Title: NIPSNAP3B (NIPSNAP domain-containing protein) in Felis catus

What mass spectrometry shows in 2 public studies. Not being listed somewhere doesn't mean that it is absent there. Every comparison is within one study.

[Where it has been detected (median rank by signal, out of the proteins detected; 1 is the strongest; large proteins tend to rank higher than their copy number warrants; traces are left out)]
brain [no. 430 of 1300 (1 study)]
renal medulla [no. 740 of 2400 (1 study)]
renal cortex [no. 1000 of 2600 (1 study)]